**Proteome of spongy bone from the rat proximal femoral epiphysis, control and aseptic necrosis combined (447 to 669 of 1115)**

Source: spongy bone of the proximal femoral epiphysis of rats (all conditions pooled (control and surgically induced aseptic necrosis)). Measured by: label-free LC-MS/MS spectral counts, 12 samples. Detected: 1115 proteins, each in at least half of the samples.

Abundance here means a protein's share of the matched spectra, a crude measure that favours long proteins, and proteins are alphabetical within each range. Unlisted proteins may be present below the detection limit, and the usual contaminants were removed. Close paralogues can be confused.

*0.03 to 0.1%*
- Ig-like domain-containing protein (A0ABK0LEA9)
- Ig-like domain-containing protein (A0ABK0LH71)
- Aars1 [P50475]
- Acaa1b/Acaa1a [P07871]
- Acaa2 [P13437]
- Acadvl [P45953]
- Acat1 [P17764]
- Acyp1 [D4A6X4]
- Adpgk [A0ABK0L7D0]
- Adss2 [D4AEP0]
- Agt [P01015]
- Ak1 [P39069]
- Akr7a2 [Q8CG45]
- Alad [P06214]
- Aldh6a1 [Q02253]
- Anxa7 [A0A8I6A9P3]
- Ap2a2 [P18484]
- Apcs [P23680]
- Apeh [P13676]
- Apoa4 [P02651]
- Arpc4 [A0A8I6ALX8]
- Atp6v1g1 [A0A8I6B3N3]
- B2m [P07151]
- Bsg [P26453]
- C1qbp [O35796]
- C3 [M0RBJ7]
- C9 [Q62930]
- Calu [A0A8I6A8Z7]
- Ccar2 [A0ABK0LUR9]
- Cct3 [Q6P502]
- Cct5 [Q68FQ0]
- Cd14 [Q63691]
- Cd48 [P10252]
- Celf2 [Q792H5]
- Cfb [G3V615]
- Chi3l1 [Q9WTV1]
- Clec3a [D4A0E3]
- Col6a2 [A0A8I6ALT7]
- Col9a1 [A0ABK0LEM3]
- Copz1 [A0A8I6GES6]
- Cpsf6 [A0A8I6AMJ9]
- Cryl1 [Q811X6]
- Cse1l [A0ABK0L107]
- Cspg4 [Q00657]
- Cstb [P01041]
- Cyb5r3 [P20070]
- Cybb [Q9ERL1]
- Cycs [P62898]
- Dazap1 [A0A8J8XF56]
- Dcps [Q8K4F7]
- Dctn2 [Q6AYH5]
- Ddah2 [Q6MG60]
- Ddx3x [A0A0G2K719]
- Dhx15 [D3ZD97]
- Dnajb11 [Q6TUG0]
- Dync1h1 [P38650]
- Dynll1 [P63170]
- Echs1 [P14604]
- Efhd2 [Q4FZY0]
- Eftud2 [F1LM66]
- Eif3g [Q5RK09]
- Eml2 [Q6P6T4]
- Enpep [P50123]
- Erp29 [P52555]
- Etfb [Q68FU3]
- Ezr [P31977]
- F9 [P16296]
- Fis1 [P84817]
- Fkbp10 [Q5U2V1]
- Fkbp2 [A0A8I6GH88]
- Fkbp4 [Q9QVC8]
- Galns [Q32KJ6]
- Gbe1 [A0A0G2JTB2]
- Gca [A0A8I5ZL87]
- Gla [A0ABK0LNX9]
- Glg1 [Q62638]
- Gmfb [Q63228]
- Grb2 [P62994]
- H1-1 [D4A3K5]
- H1-5 [D3ZBN0]
- Hbq1b [A0A1K0GGD5]
- Hdlbp [Q9Z1A6]
- Hebp1 [B4F7C7]
- Hibadh [P29266]
- Hnrnph1 [A0A8I6G5X8]
- Hnrnpm [Q62826]
- Hsd17b10 [O70351]
- Hsd17b4 [P97852]
- Hsph1 [Q66HA8]
- Hyou1 [Q63617]
- Iah1 [Q711G3]
- Ilf2 [A0A8I6GKM0]
- Itga2b [A0A8I6GGN2]
- Itgb3 [Q8R2H2]
- Itpa [D3ZW55]
- Kng2 [A0A8I6AXR2]
- Lamp1 [P14562]
- Lasp1 [Q99MZ8]
- LOC120095659 [A0ABK0M930]
- Lrg1 [M0R8H5]
- Lrpprc [Q5SGE0]
- Lsm8 [A6IE42]
- Lsp1 [A0A8I5ZSB6]
- Lxn [Q64361]
- Man2b1 [F7FG85]
- Mapk3 [P21708]
- Mat2a [P18298]
- Matn3 [A0A0G2JYF9]
- Matr3 [A0A0G2JSR7]
- Mcm4 [G3V681]
- Mogs [O88941]
- Mtap [A0A0G2K583]
- Mthfd1 [A0A8I5ZJK8]
- Myom2 [A0A8I6AC90]
- Naca [A0A0G2KAT8]
- Naxe [B0BNM1]
- Ncf1 [F1M707]
- Nedd8 [Q71UE8]
- Nme2 [P19804]
- Nucb2 [Q9JI85]
- Nutf2 [P61972]
- Ogdh [Q5XI78]
- Otub1 [B2RYG6]
- Pacsin2 [Q9QY17]
- Pak2 [Q64303]
- Papss1 [A0A0G2K0L0]
- Pcbp2 [A0A0G2KBC5]
- Pcmt1 [P22062]
- Pcolce [O08628]
- Pcyox1 [Q99ML5]
- Pdcd5 [D4ADF5]
- Pdia4 [G3V6T7]
- Pepd [Q5I0D7]
- Pf4 [P06765]
- Pfas [D4AB17]
- Pfkm [P47858]
- Postn [A0A0G2K692]
- Ppp6c [Q64620]
- Ppt1 [P45479]
- Prg4 [A0A8I6A1N7]
- Prkar1a [P09456]
- Proc [P31394]
- Pros1 [P53813]
- Psma5 [Q6P9V6]
- Psmb2 [P40307]
- Psmb3 [P40112]
- Psmc3 [Q63569]
- Psmc6 [G3V6W6]
- Psmd11 [F1LMZ8]
- Psmd6 [A0ABK0M4M7]
- Ptges3 [P83868]
- Ptgr1 [P97584]
- Pycard [G3V8L1]
- Pygb [P53534]
- Qki [Q91XU1]
- Rab11b [O35509]
- Rab1A [Q6NYB7]
- Rac1 [Q6RUV5]
- Rac2 [A0A8I6A1P8]
- Rangap1 [A0A0G2K5R3]
- Rbbp7 [A0A8I6AQI0]
- Rbmxl1/Rbmxrtl/Rbmx [D4AE41]
- Rcn3 [I6L9G5]
- Rhoa [P61589]
- Rpa1 [A0A0G2KAT3]
- Rpl12 [P23358]
- Rpl5 [P09895]
- Rplp1 [P19944]
- Rps3a [P49242]
- Rps5 [B0BN81]
- Rrm1 [A0A8I5Y915]
- Rtraf [A0A8I6GBA2]
- Ruvbl2 [G3V8T5]
- Scpep1 [Q920A6]
- Sec23a [A0A0G2JZM2]
- Sephs1 [A0ABK0LWD1]
- Septin7 [Q9WVC0]
- Sf3a1 [D3ZQM0]
- Sf3b3 [E9PT66]
- Skp1 [Q6PEC4]
- Slc25a5 [Q09073]
- Snd1 [Q66X93]
- Snrnp70 [A0A8I6G5W4]
- Snrpb/Snrpn [P17136]
- Sod2 [P07895]
- Spp1 [P08721]
- Spp2 [Q62740]
- Ssb [F7FK94]
- Stfa2l3 [A0ABK0L0K2]
- Tcp1 [P28480]
- Tfrc [Q99376]
- Tgfbi [A0A8I5ZSM4]
- Thbs4 [P49744]
- Thy1 [P01830]
- Tmed10 [Q63584]
- Tmed7 [D3ZTX0]
- Tmsb10 [P63312]
- Tnc [A0A0G2K1L0]
- Tnnt3 [P09739]
- Txndc17 [A0ABK0M2Q2]
- Ube2d3/Ube2d2 [P61078]
- Ube2n [Q9EQX9]
- Upf1 [A0A0U1RS25]
- Usp7 [Q4VSI4]
- Vasp [A0A0G2K9C0]
- Vdac2 [P81155]
- Xpo1 [Q80U96]
- Ywhab [P35213]
- Ywhag [P61983]

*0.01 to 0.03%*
- Akr1c9 [P23457]
- Arf3/Arf1 [P61206]
- Arpc5 [Q4KLF8]
- Cst3 [P14841]
- Ctsh [P00786]
- Eef1b2 [A6IPG1]
- Eif6 [Q3KRD8]
- Esd [B0BNE5]
- Msra [Q923M1]
- Ncf2 [R4I3Z7]
- Rps3 [P62909]
- Tkfc [Q4KLZ6]
- Ttr [P02767]
- Vdac1 [Q9Z2L0]